Histone cluster 1 H1 family member d (HIST1H1D) in Sus scrofa

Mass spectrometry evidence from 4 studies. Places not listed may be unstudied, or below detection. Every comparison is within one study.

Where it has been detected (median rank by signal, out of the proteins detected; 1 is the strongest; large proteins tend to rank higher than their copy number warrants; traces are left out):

• distal colon  rank 1 of 3200 (1 study)
• jejunum  rank 3 of 3500 (1 study)
• ileum  rank 4 of 3300 (1 study)
• cecum  rank 5 of 3500 (1 study)
• peripheral blood mononuclear cells  rank 5 of 2800 (1 study)
• duodenum  rank 7 of 3500 (1 study)
• proximal colon  rank 9 of 3500 (1 study)
• stomach pylorus  rank 12 of 3000 (1 study)
• stomach fundus  rank 15 of 2400 (1 study)
• right atrium  rank 180 of 5200 (1 study)
• left ventricle  rank 180 of 5000 (1 study)
• left atrium  rank 190 of 5200 (1 study)
• right ventricle  rank 200 of 5000 (1 study)

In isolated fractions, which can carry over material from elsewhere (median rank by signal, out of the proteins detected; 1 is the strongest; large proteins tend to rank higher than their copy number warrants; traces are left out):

• small intestine, extracellular matrix  rank 19 of 700 (1 study)
• stomach, extracellular matrix  rank 22 of 560 (1 study)

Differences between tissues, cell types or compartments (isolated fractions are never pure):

• jejunum vs proximal colon — gastrointestinal mucus of adult pig — 1.9x higher (n=3)